# Proteins co-purifying with endogenously 9xFLAG-tagged RPL28 from human HEK293T cells

RPL28 (eL28) is a component of the large (60S) ribosomal subunit. Human HEK293T cells were edited so that endogenous RPL28 carries a C-terminal 9xFLAG tag, and anti-FLAG affinity purifications from these cells were compared with those from untagged parental cells.

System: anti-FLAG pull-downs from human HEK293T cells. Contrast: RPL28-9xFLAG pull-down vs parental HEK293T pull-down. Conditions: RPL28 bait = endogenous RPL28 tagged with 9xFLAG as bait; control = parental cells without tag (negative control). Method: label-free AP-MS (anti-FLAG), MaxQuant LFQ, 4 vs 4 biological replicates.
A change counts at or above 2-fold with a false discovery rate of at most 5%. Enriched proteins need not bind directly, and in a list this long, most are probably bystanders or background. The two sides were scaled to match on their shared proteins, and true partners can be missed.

Of 1632 proteins tested, 155 were enriched.

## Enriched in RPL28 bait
gene,name,factor,consistent_replicates,q
CCDC124,Coiled-coil domain-containing protein 124,14x,4/4,9e-05
EIF6,Eukaryotic translation initiation factor 6,12x,4/4,1e-05
RPL17,Large ribosomal subunit protein uL22,7.6x,4/4,2e-05
DDX19A/DDX19B,ATP-dependent RNA helicase DDX19A,6.8x,3/3,0.03
ABCF2,ATP-binding cassette sub-family F member 2,6.3x,4/4,0.006
PTMA,Prothymosin alpha,6.3x,3/3,0.02
EIF5A/EIF5AL1/EIF5A2,Eukaryotic translation initiation factor 5A-1,5.9x,4/4,0.05
GNL3,Guanine nucleotide-binding protein-like 3,5.6x,4/4,2e-05
DIMT1,Dimethyladenosine transferase,5.3x,4/4,0.008
GTF2F2,General transcription factor IIF subunit 2,4.4x,4/4,0.04
RPL38,Large ribosomal subunit protein eL38,4.4x,4/4,8e-05
RPLP1,Large ribosomal subunit protein P1,4.4x,4/4,2e-05
PDCD10,Programmed cell death protein 10,4.2x,4/4,0.01
RPL37A,Large ribosomal subunit protein eL43,4.1x,4/4,2e-05
RPL29,Large ribosomal subunit protein eL29,4x,4/4,0.003
H2AZ2/H2AZ1,Histone H2A.V,3.9x,2/2,0.002
MYBBP1A,Myb-binding protein 1A,3.7x,4/4,2e-05
RPL14,Large ribosomal subunit protein eL14,3.6x,4/4,2e-05
DRG1,Developmentally-regulated GTP-binding protein 1,3.5x,4/4,0.02
RPL27,Large ribosomal subunit protein eL27,3.5x,4/4,2e-05
RPL9,Large ribosomal subunit protein uL6,3.4x,4/4,4e-05
RPL22,Large ribosomal subunit protein eL22,3.4x,4/4,2e-05
RPL5,Large ribosomal subunit protein uL18,3.4x,4/4,2e-05
RPL35,Large ribosomal subunit protein uL29,3.4x,4/4,2e-05
RPL21,Large ribosomal subunit protein eL21,3.3x,4/4,2e-05
FAU,Ubiquitin-like FUBI-ribosomal protein eS30 fusion protein,3.3x,4/4,0.0002
RPL13A,Large ribosomal subunit protein uL13,3.2x,4/4,2e-05
ALDH3A2,Aldehyde dehydrogenase family 3 member A2,3.2x,4/4,5e-05
BZW1,eIF5-mimic protein 2,3.2x,4/4,0.03
STAU1,Double-stranded RNA-binding protein Staufen homolog 1,3.2x,4/4,5e-05
RPL23,Large ribosomal subunit protein uL14,3.2x,4/4,2e-05
RPL30,Large ribosomal subunit protein eL30,3.2x,4/4,2e-05
RPL36,Large ribosomal subunit protein eL36,3.2x,4/4,2e-05
RPL24,Large ribosomal subunit protein eL24,3.2x,4/4,2e-05
RPL32,Large ribosomal subunit protein eL32,3.2x,4/4,2e-05
RPL12,Large ribosomal subunit protein uL11,3.1x,4/4,2e-05
CAPRIN1,Caprin-1,3.1x,4/4,3e-05
RPL10A,Large ribosomal subunit protein uL1,3.1x,4/4,2e-05
RRP15,RRP15-like protein,3.1x,4/4,0.004
G3BP2,Ras GTPase-activating protein-binding protein 2,3.1x,4/4,0.0002
RPL27A,Large ribosomal subunit protein uL15,3.1x,4/4,3e-05
RPL36A,Large ribosomal subunit protein eL42,3.1x,4/4,2e-05
CALU,Calumenin,3.1x,4/4,0.04
RPL35A,Large ribosomal subunit protein eL33,3.1x,4/4,2e-05
RPL31,Large ribosomal subunit protein eL31,3x,4/4,3e-05
RPS15,Small ribosomal subunit protein uS19,3x,4/4,2e-05
RPL13,Large ribosomal subunit protein eL13,3x,4/4,2e-05
RPL10,Large ribosomal subunit protein uL16,3x,4/4,3e-05
SERBP1,SERPINE1 mRNA-binding protein 1,3x,4/4,2e-05
RPL19,Large ribosomal subunit protein eL19,3x,4/4,2e-05
RPL11,Large ribosomal subunit protein uL5,3x,4/4,2e-05
RPL3,Large ribosomal subunit protein uL3,3x,4/4,2e-05
RPL8,Large ribosomal subunit protein uL2,2.9x,4/4,2e-05
RSL1D1,Ribosomal L1 domain-containing protein 1,2.9x,4/4,7e-05
GOT2,"Aspartate aminotransferase, mitochondrial",2.9x,4/4,0.006
EIF4E,Eukaryotic translation initiation factor 4E,2.9x,4/4,6e-05
RPL18,Large ribosomal subunit protein eL18,2.9x,4/4,2e-05
PDIA3,Protein disulfide-isomerase A3,2.9x,4/4,0.04
RPL7,Large ribosomal subunit protein uL30,2.9x,4/4,2e-05
DECR1,"2,4-dienoyl-CoA reductase [(3E)-enoyl-CoA-producing], mitochondrial",2.9x,4/4,0.01
RPL18A,Large ribosomal subunit protein eL20,2.8x,4/4,2e-05
NAP1L1,Nucleosome assembly protein 1-like 1,2.8x,4/4,0.0004
SDF2L1,Stromal cell-derived factor 2-like protein 1,2.8x,4/4,0.001
RPL26,Large ribosomal subunit protein uL24,2.8x,4/4,9e-05
RPL34,Large ribosomal subunit protein eL34,2.8x,4/4,2e-05
ACTG2/ACTC1/ACTA2/…,"Actin, gamma-enteric smooth muscle",2.8x,4/4,0.007
RPP30,Ribonuclease P protein subunit p30,2.8x,4/4,0.006
RPL23A,Large ribosomal subunit protein uL23,2.8x,4/4,3e-05
RPL15,Large ribosomal subunit protein eL15,2.8x,4/4,2e-05
RPS24,Small ribosomal subunit protein eS24,2.8x,4/4,0.0003
RPL6,Large ribosomal subunit protein eL6,2.7x,4/4,2e-05
RPL4,Large ribosomal subunit protein uL4,2.7x,4/4,2e-05
RPL7A,Large ribosomal subunit protein eL8,2.7x,4/4,2e-05
RPL28,Large ribosomal subunit protein eL28,2.7x,4/4,2e-05
LSR,Lipolysis-stimulated lipoprotein receptor,2.7x,4/4,0.0004
RPLP0/RPLP0P6,Large ribosomal subunit protein uL10,2.7x,4/4,2e-05
EIF2S3/EIF2S3B,Eukaryotic translation initiation factor 2 subunit 3,2.6x,4/4,0.006
RPLP2,Large ribosomal subunit protein P2,2.6x,4/4,2e-05
RPS7,Small ribosomal subunit protein eS7,2.5x,4/4,7e-05
RPS5,Small ribosomal subunit protein uS7,2.5x,4/4,2e-05
RPS17,Small ribosomal subunit protein eS17,2.5x,4/4,0.0001
RACK1,Small ribosomal subunit protein RACK1,2.5x,4/4,2e-05
RPS3A,Small ribosomal subunit protein eS1,2.5x,4/4,3e-05
RPS25,Small ribosomal subunit protein eS25,2.5x,4/4,4e-05
TUFM,"Elongation factor Tu, mitochondrial",2.4x,4/4,0.02
G3BP1,Ras GTPase-activating protein-binding protein 1,2.4x,4/4,0.0004
NOP2,28S rRNA (cytosine(4447)-C(5))-methyltransferase,2.4x,4/4,0.008
RPS8,Small ribosomal subunit protein eS8,2.4x,4/4,3e-05
RPS14,Small ribosomal subunit protein uS11,2.4x,4/4,0.0001
RPS15A,Small ribosomal subunit protein uS8,2.4x,4/4,5e-05
GRWD1,Glutamate-rich WD repeat-containing protein 1,2.4x,4/4,0.02
RPS27,Small ribosomal subunit protein eS27,2.4x,4/4,8e-05
PLEKHA7,Pleckstrin homology domain-containing family A member 7,2.4x,4/4,0.0009
RPS28,Small ribosomal subunit protein eS28,2.4x,4/4,0.0001
NPM1,Nucleophosmin,2.4x,4/4,0.0001
RPS4X,"Small ribosomal subunit protein eS4, X isoform",2.4x,4/4,4e-05
RPS21,Small ribosomal subunit protein eS21,2.3x,4/4,3e-05
ALKBH5,RNA demethylase ALKBH5,2.3x,4/4,0.0009
RPS12,Small ribosomal subunit protein eS12,2.3x,4/4,5e-05
KIAA1671,Uncharacterized protein KIAA1671,2.3x,4/4,0.001
PPP1R18,Phostensin,2.3x,4/4,0.004
RPS2,Small ribosomal subunit protein uS5,2.3x,4/4,4e-05
EIF2S1,Eukaryotic translation initiation factor 2 subunit 1,2.3x,4/4,0.04
AP3M1,AP-3 complex subunit mu-1,2.3x,4/4,0.02
RPS9,Small ribosomal subunit protein uS4,2.3x,4/4,3e-05
RPS16,Small ribosomal subunit protein uS9,2.3x,4/4,5e-05
EPN2,Epsin-2,2.3x,4/4,0.0008
RPS23,Small ribosomal subunit protein uS12,2.3x,4/4,0.0005
RPSA,Small ribosomal subunit protein uS2,2.3x,4/4,2e-05
RPS18,Small ribosomal subunit protein uS13,2.3x,4/4,5e-05
RPS3,Small ribosomal subunit protein uS3,2.2x,4/4,5e-05
FARSA,Phenylalanine--tRNA ligase alpha subunit,2.2x,4/4,0.002
RPS20,Small ribosomal subunit protein uS10,2.2x,4/4,0.0001
RPS26/RPS26P11,Small ribosomal subunit protein eS26,2.2x,4/4,0.0001
YBX1,Y-box-binding protein 1,2.2x,4/4,0.0002
NAP1L4,Nucleosome assembly protein 1-like 4,2.2x,4/4,0.02
RPS11,Small ribosomal subunit protein uS17,2.2x,4/4,0.0001
DGCR8,Microprocessor complex subunit DGCR8,2.2x,4/4,0.01
RPS6,Small ribosomal subunit protein eS6,2.2x,4/4,3e-05
SRP14,Signal recognition particle 14 kDa protein,2.2x,4/4,0.02
RPS10/RPS10P5,Small ribosomal subunit protein eS10,2.2x,4/4,9e-05
KIF14,Kinesin-like protein KIF14,2.2x,4/4,0.0002
LARP1,La-related protein 1,2.2x,4/4,0.02
TPRN,Taperin,2.1x,4/4,0.01
CWC27,Spliceosome-associated protein CWC27 homolog,2.1x,4/4,0.01
KPNA4,Importin subunit alpha-3,2.1x,4/4,0.009
RPS19,Small ribosomal subunit protein eS19,2.1x,4/4,0.0001
SMARCB1,SWI/SNF-related matrix-associated actin-dependent regulator of chromatin subfamily B member 1,2.1x,4/4,0.006
RPS13,Small ribosomal subunit protein uS15,2.1x,4/4,9e-05
PLOD1,"Procollagen-lysine,2-oxoglutarate 5-dioxygenase 1",2.1x,4/4,0.001
DNAJB11,DnaJ homolog subfamily B member 11,2.1x,4/4,0.006
SPECC1L,Cytospin-A,2.1x,4/4,0.0003
CKAP5,Cytoskeleton-associated protein 5,2.1x,4/4,0.01
NKRF,NF-kappa-B-repressing factor,2.1x,4/4,0.005
EEF2,Elongation factor 2,2.1x,4/4,0.0002
FAM98A,Protein FAM98A,2x,4/4,0.005
SSBP1,"Single-stranded DNA-binding protein, mitochondrial",2x,4/4,0.009
NOP56,Nucleolar protein 56,2x,4/4,0.006
EPB41L5,Band 4.1-like protein 5,2x,2/2,0.02
NACA,Nascent polypeptide-associated complex subunit alpha,2x,4/4,0.01

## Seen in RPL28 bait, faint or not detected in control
gene,protein_name,replicates_detected
SBDS,Ribosome maturation protein SBDS,4/4
NOP16,Nucleolar protein 16,4/4
TOMM34,Mitochondrial import receptor subunit TOM34,4/4
TPT1,Translationally-controlled tumor protein,4/4
NAA50,N-alpha-acetyltransferase 50,4/4
NAA10/NAA11,N-alpha-acetyltransferase 10,4/4
EXOSC10,Exosome complex component 10,4/4
NOP53,Ribosome biogenesis protein NOP53,4/4
ZC3H15,Zinc finger CCCH domain-containing protein 15,4/4
SDAD1,Protein SDA1 homolog,4/4
NEMF,Ribosome quality control complex subunit NEMF,4/4
RPL7L1,Ribosomal protein uL30-like,4/4
ARF6,ADP-ribosylation factor 6,4/4
TFB2M,"Dimethyladenosine transferase 2, mitochondrial",4/4
DHX57,Putative ATP-dependent RNA helicase DHX57,4/4

Nucleolar and cytoplasmic 60S maturation factors stand out, including EIF6, GNL3, RSL1D1, MYBBP1A, NOP53, NOP16, SBDS and the ribosomal protein-like RPL7L1. Ribosome-associated N-terminal acetyltransferase subunits NAA10 and NAA50 are also enriched, consistent with their docking near the polypeptide exit tunnel. Because whole ribosomes co-purify with a tagged core protein, most of these proteins need not contact RPL28 directly.